Serum small polar metabolites (CE-MS, positive mode) of female BALB/c mice on a fiber-free diet

Female BALB/c mice from a specific-pathogen-free facility were fed a diet without dietary fiber for 40 days from six weeks of age, and their serum was then analysed. Polar metabolites were extracted with methanol, chloroform and water and measured by capillary electrophoresis–mass spectrometry in positive ion mode, which mainly captures amino acids, amines, nucleosides and other cations. Without fiber, the gut microbiota has little fermentable substrate and may turn to host-derived sources such as mucus.

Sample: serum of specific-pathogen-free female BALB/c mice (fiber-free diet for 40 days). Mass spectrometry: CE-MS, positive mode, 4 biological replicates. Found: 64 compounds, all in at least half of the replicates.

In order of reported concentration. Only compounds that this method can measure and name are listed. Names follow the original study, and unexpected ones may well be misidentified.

* Urea
* Taurine
* Creatine
* Lysine
* Glutamine
* Alanine
* Threonine
* Valine
* Glycine
* Serine
* Leucine
* Glutamic acid
* Proline
* Glycerophosphocholine
* Ornithine
* Tryptophan
* Tyrosine
* Isoleucine
* Arginine
* Citrulline
* Choline
* Xanthine
* Methionine
* Histidine
* Asparagine
* Hypoxanthine
* Phenylalanine
* Aspartic acid
* Betaine
* CAR 2:0
* Uridine
* Carnitine
* Phosphoethanolamine
* 5-Oxoproline
* Glutathione disulfide
* Hypotaurine
* Inosine
* Hydroxyproline
* Cysteine-glutathione disulfide
* Phosphorylcholine
* Nicotinamide
* Xanthosine
* Cytidine
* Creatinine
* Cystine
* Anserine
* Trimethylamine N-oxide
* 3-Methylhistidine
* 2-Aminoadipic acid
* beta-Alanine
* Dimethylglycine
* Methionine sulfoxide
* Serotonin
* Carnosine
* Guanidoacetic acid
* Pipecolic acid
* N6,N6,N6-Trimethyllysine
* gamma-Butyrobetaine
* Kynurenine
* Glucosamine
* ADMA
* Gly-Gly
* Spermidine
* Urocanic acid

Urea leads the list, followed by taurine, creatine and the common free amino acids, the pattern expected for mouse serum. Trimethylamine N-oxide, which arises when gut bacteria turn dietary choline and carnitine into trimethylamine that the liver then oxidizes, is detected only at a low level on this diet.